## MGAL_10B087621 (Heterogeneous nuclear ribonucleoprotein L) in Mytilus galloprovincialis [A0A8B6DVD9]

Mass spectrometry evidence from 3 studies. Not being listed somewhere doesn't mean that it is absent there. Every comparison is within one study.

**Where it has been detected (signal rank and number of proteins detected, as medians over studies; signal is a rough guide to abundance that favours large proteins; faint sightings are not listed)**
gill: #230 of 3600 (1 study)
hemocytes: #280 of 1100 (1 study)
oocytes: #1200 of 2700 (1 study)